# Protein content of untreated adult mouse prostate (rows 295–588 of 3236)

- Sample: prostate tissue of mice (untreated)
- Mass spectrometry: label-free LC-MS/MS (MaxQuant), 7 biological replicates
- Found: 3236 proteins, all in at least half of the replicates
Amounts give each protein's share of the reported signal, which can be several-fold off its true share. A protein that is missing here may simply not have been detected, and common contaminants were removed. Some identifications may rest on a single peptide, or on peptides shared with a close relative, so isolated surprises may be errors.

gene	abundance (%)	detected in
Uggt1	0.055	7/7
Cbr1	0.055	7/7
Etfa	0.055	7/7
Mydgf	0.055	7/7
S100a10	0.055	7/7
Rap1a	0.054	7/7
Rcn2	0.054	7/7
Ahcy	0.054	7/7
Dnajb11	0.054	7/7
Esd	0.053	7/7
Cs	0.053	7/7
Tmed2	0.053	7/7
Ywhaq	0.053	7/7
Gnb1	0.053	7/7
Rpl17	0.053	7/7
Ganab	0.053	7/7
Tagln2	0.053	7/7
Ptms	0.052	7/7
Atp5pf	0.052	7/7
Anp32a	0.052	7/7
Rab11b	0.052	7/7
Rpl32	0.052	7/7
Cdc42	0.051	7/7
Cavin1	0.05	7/7
Atp1b1	0.05	7/7
Psma5	0.05	7/7
Man1a1	0.05	7/7
Uqcrq	0.049	7/7
Spcs2	0.049	7/7
Tf	0.049	7/7
Ckap4	0.049	7/7
Spcs1	0.049	7/7
Hnrnpd	0.049	7/7
Psma7	0.049	7/7
Glul	0.049	7/7
Hist1h2bp	0.049	7/7
Fhl1	0.048	7/7
Cltc	0.048	7/7
Rpl15	0.048	7/7
St13	0.048	7/7
Atp5f1d	0.047	7/7
Cmpk1	0.047	7/7
Akr1a1	0.047	7/7
Lap3	0.047	7/7
Gdi2	0.046	7/7
Nme1	0.046	7/7
Pura	0.046	7/7
Eci1	0.046	7/7
Clu	0.045	7/7
Pgd	0.045	7/7
Arcn1	0.045	7/7
Eef1b	0.044	7/7
Ywhah	0.044	7/7
Hsp90aa1	0.044	7/7
Nans	0.044	7/7
Psmb1	0.043	7/7
Hnrnpu	0.043	7/7
Svs6	0.043	7/7
Uqcrc1	0.042	7/7
Apoa1	0.042	7/7
Ttr	0.042	7/7
Slc25a3	0.042	7/7
Rnh1	0.042	7/7
Clta	0.042	7/7
Gng12	0.042	7/7
Rab2a	0.042	7/7
Hnrnpf	0.041	7/7
Lman2	0.041	7/7
Cyb5r3	0.041	7/7
Ppa1	0.041	7/7
Prdx4	0.041	7/7
Serpine2	0.041	7/7
Mme	0.041	7/7
Npc2	0.041	7/7
Acat1	0.041	7/7
Abhd14b	0.04	7/7
Acta1	0.04	7/7
Aldh7a1	0.04	7/7
Rps23	0.04	7/7
Sars1	0.04	7/7
Sh3bgrl	0.04	7/7
Wars1	0.04	7/7
Arpc4	0.04	7/7
Uba1	0.039	7/7
Vdac2	0.039	7/7
Pgrmc1	0.039	7/7
Cox6b1	0.038	7/7
Cox5b	0.038	7/7
Mup2	0.038	7/7
Sec22b	0.038	7/7
Ube2l3	0.038	7/7
Srsf2	0.038	7/7
Hsd17b10	0.038	7/7
Txndc5	0.037	7/7
Cox5a	0.037	7/7
Anxa1	0.037	7/7
Rpl36a	0.037	7/7
Ncl	0.037	7/7
Cox7c	0.037	7/7
Gstt3	0.037	7/7
Slc3a2	0.037	7/7
Pa2g4	0.037	7/7
Chid1	0.037	7/7
Tmed3	0.037	7/7
Rab7a	0.036	7/7
Sod2	0.036	7/7
Sec61a1	0.036	7/7
Hdlbp	0.036	7/7
Pygb	0.036	7/7
Psma4	0.036	7/7
Serpina1a	0.036	7/7
Cdo1	0.035	7/7
Myl12b	0.035	7/7
Svs3a	0.035	7/7
Wdr1	0.035	7/7
Copz1	0.035	7/7
Pdlim3	0.035	7/7
Ddost	0.035	7/7
Atp5mk	0.035	7/7
Rpl29	0.035	7/7
Tecr	0.035	7/7
Tuba4a	0.035	7/7
Ywhag	0.035	7/7
Rpl37a	0.034	7/7
Hadha	0.034	7/7
Sh3bgrl3	0.034	7/7
Lman1	0.034	7/7
Sar1a	0.034	7/7
Serpina3k	0.034	7/7
Myh1	0.034	7/7
Itga3	0.033	7/7
Epcam	0.033	7/7
Ergic1	0.033	7/7
Copg1	0.033	7/7
Aldh3a2	0.033	7/7
Ssr1	0.033	7/7
Mtarc2	0.033	7/7
Glo1	0.033	7/7
Hspa9	0.033	7/7
Dcxr	0.033	7/7
Rps24	0.033	7/7
Copa	0.033	7/7
Spr	0.033	7/7
Copb1	0.033	7/7
Ogn	0.033	7/7
Rps27	0.032	7/7
Abhd12	0.032	7/7
Rpl38	0.032	7/7
Hnrnpab	0.032	7/7
Nucb2	0.032	7/7
Gnai2	0.032	7/7
Q91V76	0.031	7/7
Suclg1	0.031	7/7
Cisd1	0.031	7/7
Surf4	0.031	7/7
Tubb5	0.031	7/7
Psma1	0.031	7/7
Azgp1	0.031	7/7
Ddx5	0.031	7/7
Sec61g	0.031	7/7
Cdcp3	0.031	7/7
Bpnt1	0.031	7/7
Eloc	0.03	7/7
Sptan1	0.03	7/7
Sdf2l1	0.03	7/7
Idh2	0.03	7/7
Selenof	0.03	7/7
Mylk	0.03	7/7
Vars1	0.03	7/7
Naga	0.03	7/7
Mtpn	0.03	7/7
Pgrmc2	0.03	7/7
Grhpr	0.03	7/7
Set	0.029	7/7
Ppp2r1a	0.029	7/7
Srsf3	0.029	7/7
Phb1	0.029	7/7
Ddx39b	0.029	7/7
Gsto1	0.029	7/7
Copb2	0.029	7/7
Hnrnpm	0.029	7/7
Atp5mf	0.029	7/7
Nars1	0.029	7/7
Hnrnpa0	0.029	7/7
Snd1	0.029	7/7
Tln1	0.029	7/7
Anxa7	0.029	7/7
Phb2	0.028	7/7
Vat1	0.028	7/7
Psma6	0.028	7/7
Bcap31	0.028	7/7
mt-Co3	0.028	5/7
Hnrnpl	0.028	7/7
Acadl	0.028	7/7
Echs1	0.028	7/7
Fkbp11	0.028	7/7
Snrpd2	0.028	7/7
Banf1	0.028	7/7
Ppp1cb	0.028	7/7
Uqcrb	0.028	7/7
Fkbp3	0.028	7/7
Stt3a	0.027	7/7
Psma3	0.027	7/7
Cct3	0.027	7/7
Hnrnpc	0.027	7/7
Glb1	0.027	7/7
Hadhb	0.027	7/7
Prdx3	0.027	7/7
Uso1	0.026	7/7
Ywhab	0.026	7/7
Lasp1	0.026	7/7
Cope	0.026	7/7
Psmb5	0.026	7/7
Ptbp1	0.026	7/7
Gorasp2	0.026	7/7
Ndufab1	0.026	7/7
Capza2	0.026	7/7
Sdha	0.026	7/7
Actbl2	0.026	6/7
Ebp	0.026	7/7
Idh1	0.026	7/7
H1-2	0.026	7/7
Man2a1	0.026	7/7
Ube2v1	0.026	7/7
Mlec	0.026	7/7
S100a4	0.026	7/7
Dars1	0.026	7/7
Pabpc1	0.025	7/7
Erh	0.025	7/7
Pgm1	0.025	7/7
Pgls	0.025	7/7
Gmppb	0.025	7/7
Fth1	0.025	7/7
Rrbp1	0.025	7/7
Gsta4	0.025	7/7
Macroh2a1	0.025	7/7
Bcat2	0.025	7/7
Pgm2l1	0.025	7/7
Pycr2	0.025	7/7
Ctnna1	0.025	7/7
Atp6v0c	0.025	7/7
Srsf1	0.025	7/7
Stip1	0.024	7/7
Fabp4	0.024	7/7
Psme1	0.024	7/7
Cct2	0.024	7/7
Atp5pb	0.024	7/7
Rer1	0.024	7/7
Cct8	0.024	7/7
Psat1	0.023	7/7
Adh5	0.023	7/7
Sptbn1	0.023	7/7
Ak3	0.023	7/7
Sec31a	0.023	7/7
Tma7	0.023	7/7
Gfus	0.023	7/7
Got1	0.023	7/7
Prrc1	0.023	7/7
Ptges3	0.023	7/7
Mesd	0.023	7/7
Sec11a	0.023	7/7
Sfpq	0.023	7/7
Ube2d2	0.023	6/7
Cct4	0.023	7/7
Ehd2	0.023	7/7
Ssbp1	0.023	6/7
Cct6a	0.023	7/7
Pck2	0.023	7/7
Fkbp4	0.022	7/7
Slc12a2	0.022	7/7
Rab5a	0.022	7/7
Cct7	0.022	7/7
Actr2	0.022	7/7
Bsg	0.022	7/7
Vapa	0.022	7/7
Cndp2	0.022	7/7
Mtx2	0.022	7/7
Tpd52l2	0.022	7/7
Snu13	0.022	7/7
Atp5mg	0.022	7/7
Rars1	0.022	7/7
Bgn	0.022	7/7
Cap1	0.022	7/7
Aimp1	0.022	7/7
Psmb3	0.022	7/7
Prelp	0.022	7/7
Actr3	0.022	7/7
Crisp1	0.022	7/7
Serbp1	0.022	7/7
Glod4	0.022	7/7
Ufc1	0.022	7/7
Snrpd3	0.022	7/7
Tgm2	0.021	7/7
Parva	0.021	7/7